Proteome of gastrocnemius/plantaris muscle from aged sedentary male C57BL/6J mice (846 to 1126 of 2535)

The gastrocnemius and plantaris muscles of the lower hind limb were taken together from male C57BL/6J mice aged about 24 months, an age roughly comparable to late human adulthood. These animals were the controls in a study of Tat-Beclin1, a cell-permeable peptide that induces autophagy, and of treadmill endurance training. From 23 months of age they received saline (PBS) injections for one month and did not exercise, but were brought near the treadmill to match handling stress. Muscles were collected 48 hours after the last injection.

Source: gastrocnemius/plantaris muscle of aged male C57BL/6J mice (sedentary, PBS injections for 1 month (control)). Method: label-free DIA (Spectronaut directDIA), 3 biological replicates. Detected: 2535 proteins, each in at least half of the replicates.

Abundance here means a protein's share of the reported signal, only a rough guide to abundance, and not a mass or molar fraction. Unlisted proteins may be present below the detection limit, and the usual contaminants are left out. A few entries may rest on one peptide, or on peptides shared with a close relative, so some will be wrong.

gene,description,amount (ppm),seen_in
Ephx2,Bifunctional epoxide hydrolase 2,44,3/3
Nqo1,NAD(P)H dehydrogenase [quinone] 1,44,3/3
Nefm,Neurofilament medium polypeptide,44,3/3
Mtfp1,Mitochondrial fission process protein 1,44,3/3
Rplp1,Large ribosomal subunit protein P1,44,3/3
Iars2,"Isoleucine--tRNA ligase, mitochondrial",44,3/3
Gpx4,Phospholipid hydroperoxide glutathione peroxidase GPX4,44,3/3
Clip1,CAP-Gly domain-containing linker protein 1,44,3/3
Taco1,Translational activator of cytochrome c oxidase 1,44,3/3
Smyd2,N-lysine methyltransferase SMYD2,44,3/3
Bdh1,"D-beta-hydroxybutyrate dehydrogenase, mitochondrial",44,3/3
Bzw2,eIF5-mimic protein 1,44,3/3
Ly6c1,Lymphocyte antigen 6C1,44,3/3
Ppp3cb,Serine/threonine-protein phosphatase 2B catalytic subunit beta isoform,43,3/3
Abce1,ATP-binding cassette sub-family E member 1,43,3/3
Rsu1,Ras suppressor protein 1,43,3/3
Elob,Elongin-B,43,3/3
Art3,Ecto-ADP-ribosyltransferase 3,43,3/3
Cct2,T-complex protein 1 subunit beta,43,3/3
P01864,Ig gamma-2A chain C region secreted form,43,3/3
Mdp1,Magnesium-dependent phosphatase 1,43,3/3
F13a1,Coagulation factor XIII A chain,43,3/3
Tmed9,Transmembrane emp24 domain-containing protein 9,43,3/3
Tnnt1,"Troponin T, slow skeletal muscle",43,3/3
Ahsg,Alpha-2-HS-glycoprotein,42,3/3
Slmap,Sarcolemmal membrane-associated protein,42,3/3
Nrap,Nebulin-related-anchoring protein,42,3/3
Rpl10,Large ribosomal subunit protein uL16,42,3/3
Rps21,Small ribosomal subunit protein eS21,42,3/3
Rpl23a,Large ribosomal subunit protein uL23,42,3/3
Sgcg,Gamma-sarcoglycan,42,3/3
Gdi1,Rab GDP dissociation inhibitor alpha,42,3/3
Rala,Ras-related protein Ral-A,42,3/3
Fgg,Fibrinogen gamma chain,42,3/3
Ide,Insulin-degrading enzyme,42,3/3
Mecr,"Enoyl-[acyl-carrier-protein] reductase, mitochondrial",41,3/3
Rpl32,Large ribosomal subunit protein eL32,41,3/3
Pdcd6ip,Programmed cell death 6-interacting protein,41,3/3
Actn1,Alpha-actinin-1,41,3/3
Trip10,Cdc42-interacting protein 4,41,3/3
Pgam1,Phosphoglycerate mutase 1,41,3/3
Selenot,Thioredoxin reductase-like selenoprotein T,41,3/3
S100a10,Protein S100-A10,41,3/3
Akr1e2,"1,5-anhydro-D-fructose reductase",41,3/3
Wfs1,Wolframin,41,3/3
Xirp1,Xin actin-binding repeat-containing protein 1,41,3/3
Nfs1,Cysteine desulfurase,41,3/3
Psmd8,26S proteasome non-ATPase regulatory subunit 8,41,3/3
Dusp29,Dual specificity phosphatase 29,41,3/3
Hint2,Adenosine 5'-monophosphoramidase HINT2,40,3/3
Sdhc,"Succinate dehydrogenase cytochrome b560 subunit, mitochondrial",40,3/3
Dhodh,"Dihydroorotate dehydrogenase (quinone), mitochondrial",40,3/3
Ca1,Carbonic anhydrase 1,40,3/3
Cox7a2,"Cytochrome c oxidase subunit 7A2, mitochondrial",40,3/3
Lancl1,Glutathione S-transferase LANCL1,40,3/3
Dtna,Dystrobrevin alpha,40,3/3
Adh1,Alcohol dehydrogenase 1,40,3/3
Cacng6,Voltage-dependent calcium channel gamma-6 subunit,40,3/3
Prxl2a,Peroxiredoxin-like 2A,40,3/3
Apoh,Beta-2-glycoprotein 1,40,3/3
Gstz1,Maleylacetoacetate isomerase,40,3/3
Dnpep,Aspartyl aminopeptidase,40,3/3
Ube2v2,Ubiquitin-conjugating enzyme E2 variant 2,40,3/3
Cdipt,CDP-diacylglycerol--inositol 3-phosphatidyltransferase,40,3/3
Psmd2,26S proteasome non-ATPase regulatory subunit 2,40,3/3
Epdr1,Mammalian ependymin-related protein 1,40,3/3
Hspa1b/Hspa1a,Heat shock 70 kDa protein 1B,40,3/3
Cdc42,Cell division control protein 42 homolog,39,3/3
As3mt,Arsenite methyltransferase,39,3/3
Nt5c3a,Cytosolic 5'-nucleotidase 3A,39,3/3
Nek7,Serine/threonine-protein kinase Nek7,39,3/3
Nsfl1c,NSFL1 cofactor p47,39,3/3
Psmc4,26S proteasome regulatory subunit 6B,39,3/3
Get3,ATPase GET3,39,3/3
Myl6b,Myosin light chain 6B,39,3/3
Spryd4,SPRY domain-containing protein 4,39,3/3
Opa1,"Dynamin-like GTPase OPA1, mitochondrial",39,3/3
Macrod1,ADP-ribose glycohydrolase MACROD1,39,3/3
Msra,Mitochondrial peptide methionine sulfoxide reductase,39,3/3
Nit1,Deaminated glutathione amidase,39,3/3
Ppib,Peptidyl-prolyl cis-trans isomerase B,39,3/3
Isoc1,Isochorismatase domain-containing protein 1,39,3/3
Entpd2,Ectonucleoside triphosphate diphosphohydrolase 2,39,3/3
Pabpc1,Polyadenylate-binding protein 1,38,3/3
Apmap,Adipocyte plasma membrane-associated protein,38,3/3
Uchl3,Ubiquitin carboxyl-terminal hydrolase isozyme L3,38,3/3
Tmx4,Thioredoxin-related transmembrane protein 4,38,3/3
Mlip,Muscular LMNA-interacting protein,38,3/3
Cyb5b,Cytochrome b5 type B,38,3/3
Mri1,Methylthioribose-1-phosphate isomerase,38,3/3
Iars1,"Isoleucine--tRNA ligase, cytoplasmic",38,3/3
Suox,"Sulfite oxidase, mitochondrial",38,3/3
Col4a2,Collagen alpha-2(IV) chain,38,3/3
Tmpo,"Lamina-associated polypeptide 2, isoforms beta/delta/epsilon/gamma",38,3/3
Dbt,"Lipoamide acyltransferase component of branched-chain alpha-keto acid dehydrogenase complex, mitochondrial",38,3/3
Nme1,Nucleoside diphosphate kinase A,38,3/3
Arpc5l,Actin-related protein 2/3 complex subunit 5-like protein,38,3/3
Rtn3,Reticulon-3,38,3/3
Myh9,Myosin-9,37,3/3
Blvrb,Flavin reductase (NADPH),37,3/3
Smoc2,SPARC-related modular calcium-binding protein 2,37,3/3
Epm2a,Laforin,37,3/3
Tns1,Tensin-1,37,3/3
Ywhab,14-3-3 protein beta/alpha,37,3/3
Camk2g,Calcium/calmodulin-dependent protein kinase type II subunit gamma,37,3/3
Akr1b8,Aldose reductase-related protein 2,37,3/3
Nutf2,Nuclear transport factor 2,37,3/3
Lnpk,Endoplasmic reticulum junction formation protein lunapark,37,3/3
Slc16a3,Monocarboxylate transporter 4,37,3/3
Rtn4ip1,"NAD(P)H oxidoreductase RTN4IP1, mitochondrial",37,3/3
Srsf2,Serine/arginine-rich splicing factor 2,37,3/3
Cltb,Clathrin light chain B,37,3/3
Sqor,"Sulfide:quinone oxidoreductase, mitochondrial",36,3/3
Ehd4,EH domain-containing protein 4,36,3/3
Acad9,"Complex I assembly factor ACAD9, mitochondrial",36,3/3
Dnaja3,"DnaJ homolog subfamily A member 3, mitochondrial",36,3/3
Ak2,"Adenylate kinase 2, mitochondrial",36,3/3
Cops6,COP9 signalosome complex subunit 6,36,3/3
Sirt2,NAD-dependent protein deacetylase sirtuin-2,36,3/3
Cops4,COP9 signalosome complex subunit 4,36,3/3
Fau,Ubiquitin-like FUBI-ribosomal protein eS30 fusion protein,36,3/3
Rpl15,Large ribosomal subunit protein eL15,36,3/3
Cisd2,CDGSH iron-sulfur domain-containing protein 2,36,3/3
Setd7,Histone-lysine N-methyltransferase SETD7,36,3/3
Ech1,"Delta(3,5)-Delta(2,4)-dienoyl-CoA isomerase, mitochondrial",36,3/3
Nid2,Nidogen-2,36,3/3
Manf,Mesencephalic astrocyte-derived neurotrophic factor,36,3/3
Rbx1,E3 ubiquitin-protein ligase RBX1,36,2/3
Cops3,COP9 signalosome complex subunit 3,35,3/3
Psmd3,26S proteasome non-ATPase regulatory subunit 3,35,3/3
Atp6v1a,V-type proton ATPase catalytic subunit A,35,3/3
Unc13d,Protein unc-13 homolog D,35,2/3
Lsm4,U6 snRNA-associated Sm-like protein LSm4,35,2/3
Cdv3,Protein CDV3,35,3/3
Ap2s1,AP-2 complex subunit sigma,35,3/3
Hmgb1,High mobility group protein B1,35,3/3
Bphl,Serine hydrolase BPHL,35,3/3
mt-Nd2,NADH-ubiquinone oxidoreductase chain 2,35,3/3
Map3k20,Mitogen-activated protein kinase kinase kinase 20,35,3/3
Rpl18a,Large ribosomal subunit protein eL20,35,3/3
Plxna4,Plexin-A4,35,3/3
Banf1,Barrier-to-autointegration factor,35,3/3
Eif3c,Eukaryotic translation initiation factor 3 subunit C,35,3/3
Psmc5,26S proteasome regulatory subunit 8,35,3/3
Ethe1,"Persulfide dioxygenase ETHE1, mitochondrial",35,3/3
Fahd2a,"Oxaloacetate tautomerase Fahd2a, mitochondrial",34,3/3
Aars1,"Alanine--tRNA ligase, cytoplasmic",34,3/3
Prkag1,5'-AMP-activated protein kinase subunit gamma-1,34,3/3
Prpsap1,Phosphoribosyl pyrophosphate synthase-associated protein 1,34,3/3
Stbd1,Starch-binding domain-containing protein 1,34,3/3
Blmh,Bleomycin hydrolase,34,3/3
Hsd11b1,11-beta-hydroxysteroid dehydrogenase 1,34,3/3
Blvra,Biliverdin reductase A,34,3/3
Abhd16a,Phosphatidylserine lipase ABHD16A,34,3/3
Lrrc20,Leucine-rich repeat-containing protein 20,34,3/3
Hars1,"Histidine--tRNA ligase, cytoplasmic",34,3/3
Arsk,Arylsulfatase K,34,2/3
Plaa,Phospholipase A-2-activating protein,34,3/3
Tubb3,Tubulin beta-3 chain,34,3/3
Reep5,Receptor expression-enhancing protein 5,34,3/3
Rars1,"Arginine--tRNA ligase, cytoplasmic",34,3/3
Abcb8,Mitochondrial potassium channel ATP-binding subunit,34,3/3
Cmpk1,UMP-CMP kinase,34,3/3
Tkt,Transketolase,34,3/3
Rpn2,Dolichyl-diphosphooligosaccharide--protein glycosyltransferase subunit 2,34,3/3
Coro6,Coronin-6,34,3/3
Eloc,Elongin-C,34,3/3
Dctn2,Dynactin subunit 2,34,3/3
Sncg,Gamma-synuclein,34,3/3
Rpl36,Large ribosomal subunit protein eL36,34,3/3
Klhl31,Kelch-like protein 31,34,3/3
Rer1,Protein RER1,34,3/3
Vat1,Synaptic vesicle membrane protein VAT-1 homolog,33,3/3
Cacng1,Voltage-dependent calcium channel gamma-1 subunit,33,3/3
Igfbp5,Insulin-like growth factor-binding protein 5,33,3/3
Ighm,Immunoglobulin heavy constant mu,33,3/3
Rpl28,Large ribosomal subunit protein eL28,33,3/3
Shmt1,"Serine hydroxymethyltransferase, cytosolic",33,3/3
Smtnl1,Smoothelin-like protein 1,33,3/3
Rida,2-iminobutanoate/2-iminopropanoate deaminase,33,3/3
Hnrnpd,Heterogeneous nuclear ribonucleoprotein D0,33,3/3
Ybx1,Y-box-binding protein 1,33,3/3
Atad1,Outer mitochondrial transmembrane helix translocase,33,3/3
G3bp2,Ras GTPase-activating protein-binding protein 2,33,3/3
Itga7,Integrin alpha-7,33,3/3
Ddah1,"N(G),N(G)-dimethylarginine dimethylaminohydrolase 1",33,3/3
Arpc3,Actin-related protein 2/3 complex subunit 3,33,3/3
Nsf,Vesicle-fusing ATPase,33,3/3
Erlin2,Erlin-2,33,3/3
Tmem14c,Transmembrane protein 14C,33,3/3
Nploc4,Nuclear protein localization protein 4 homolog,33,3/3
Suclg2,"Succinate--CoA ligase [GDP-forming] subunit beta, mitochondrial",33,3/3
Ptgr2,Prostaglandin reductase 2,32,3/3
Cyb5a,Cytochrome b5,32,3/3
Cbr2,Carbonyl reductase [NADPH] 2,32,3/3
Vwa8,von Willebrand factor A domain-containing protein 8,32,3/3
Apoe,Apolipoprotein E,32,3/3
Myoc,Myocilin,32,3/3
Mapk9,Mitogen-activated protein kinase 9,32,2/3
Btf3l4,Transcription factor BTF3 homolog 4,32,3/3
Psmb4,Proteasome subunit beta type-4,32,3/3
Surf4,Surfeit locus protein 4,32,3/3
Kpna3,Importin subunit alpha-4,32,3/3
Txndc17,Thioredoxin domain-containing protein 17,32,3/3
Sugt1,Protein SGT1 homolog,32,3/3
Eci2,Enoyl-CoA delta isomerase 2,32,3/3
Cst3,Cystatin-C,32,3/3
Dpysl3,Dihydropyrimidinase-related protein 3,32,3/3
Nedd8,Ubiquitin-like protein NEDD8,32,3/3
Gnb2,Guanine nucleotide-binding protein G(I)/G(S)/G(T) subunit beta-2,32,3/3
Vmp1,Vacuole membrane protein 1,32,3/3
Qars1,Glutamine--tRNA ligase,32,3/3
Glul,Glutamine synthetase,32,3/3
Eif2a,Eukaryotic translation initiation factor 2A,32,3/3
Sars1,"Serine--tRNA ligase, cytoplasmic",32,3/3
Sun1,SUN domain-containing protein 1,32,2/3
Ndufv3,"NADH dehydrogenase [ubiquinone] flavoprotein 3, mitochondrial",32,3/3
Ddx3y,ATP-dependent RNA helicase DDX3Y,31,3/3
Huwe1,E3 ubiquitin-protein ligase HUWE1,31,3/3
Aoc3,Amine oxidase [copper-containing] 3,31,3/3
Romo1,Reactive oxygen species modulator 1,31,3/3
Rps17,Small ribosomal subunit protein eS17,31,3/3
Prkaca,cAMP-dependent protein kinase catalytic subunit alpha,31,3/3
Lactb,"Serine beta-lactamase-like protein LACTB, mitochondrial",31,3/3
Ehd3,EH domain-containing protein 3,31,3/3
Rpl5,Large ribosomal subunit protein uL18,31,3/3
Cp,Ceruloplasmin,31,3/3
Mapk14,Mitogen-activated protein kinase 14,31,3/3
Dguok,"Deoxyguanosine kinase, mitochondrial",31,3/3
Mat2b,Methionine adenosyltransferase 2 subunit beta,31,3/3
Cobl,Protein cordon-bleu,31,3/3
Rad23a,UV excision repair protein RAD23 homolog A,31,3/3
Pacsin2,Protein kinase C and casein kinase substrate in neurons protein 2,31,3/3
Uggt1,UDP-glucose:glycoprotein glucosyltransferase 1,31,3/3
Bpgm,Bisphosphoglycerate mutase,31,3/3
Rpl3l,Large ribosomal subunit protein uL3-like,31,3/3
Rab21,Ras-related protein Rab-21,31,3/3
Snrpe,Small nuclear ribonucleoprotein E,31,3/3
Ctsb,Cathepsin B,31,3/3
Map1lc3b,Microtubule-associated protein 1 light chain 3 beta,31,3/3
Pls3,Plastin-3,31,3/3
Ywhah,14-3-3 protein eta,31,3/3
Ppp1r12b,Protein phosphatase 1 regulatory subunit 12B,31,3/3
Art1,GPI-linked NAD(P)(+)--arginine ADP-ribosyltransferase 1,30,3/3
Snrpd3,Small nuclear ribonucleoprotein Sm D3,30,3/3
Cstb,Cystatin-B,30,3/3
Tuba8,Tubulin alpha-8 chain,30,3/3
Ppp1r14c,Protein phosphatase 1 regulatory subunit 14C,30,3/3
Rcc1,Regulator of chromosome condensation,30,3/3
Hdhd2,Haloacid dehalogenase-like hydrolase domain-containing protein 2,30,3/3
Cpne3,Copine-3,30,3/3
Anxa1,Annexin A1,30,3/3
Prune1,Exopolyphosphatase PRUNE1,30,3/3
Srsf6,Serine/arginine-rich splicing factor 6,30,3/3
Prg2,Bone marrow proteoglycan,30,2/3
Itih4,"Inter alpha-trypsin inhibitor, heavy chain 4",30,3/3
Dad1,Dolichyl-diphosphooligosaccharide--protein glycosyltransferase subunit DAD1,30,3/3
Slirp,"SRA stem-loop-interacting RNA-binding protein, mitochondrial",30,3/3
Snu13,NHP2-like protein 1,30,3/3
Ppm1b,Protein phosphatase 1B,30,3/3
Adk,Adenosine kinase,30,3/3
Gc,Vitamin D-binding protein,30,3/3
Pura,Transcriptional activator protein Pur-alpha,30,3/3
Eif4e,Eukaryotic translation initiation factor 4E,30,3/3
Cavin4,Caveolae-associated protein 4,30,3/3
Rps27l,Small ribosomal subunit protein eS27-like,30,3/3
Vars1,Valine--tRNA ligase,30,3/3
Lars1,"Leucine--tRNA ligase, cytoplasmic",30,3/3
Dpep1,Dipeptidase 1,30,3/3
Serpina3m,Serine protease inhibitor A3M,30,3/3
Actr2,Actin-related protein 2,30,3/3
Ubxn1,UBX domain-containing protein 1,30,3/3
Mmut,"Methylmalonyl-CoA mutase, mitochondrial",30,3/3
Col18a1,Collagen alpha-1(XVIII) chain,30,3/3
Actg1,"Actin, cytoplasmic 2",29,3/3
Snx3,Sorting nexin-3,29,3/3
Uba3,NEDD8-activating enzyme E1 catalytic subunit,29,3/3
Cast,Calpastatin,29,3/3
Hnrnpc,Heterogeneous nuclear ribonucleoproteins C1/C2,29,3/3
Mat2a,S-adenosylmethionine synthase isoform type-2,29,3/3
Rplp2,Large ribosomal subunit protein P2,29,3/3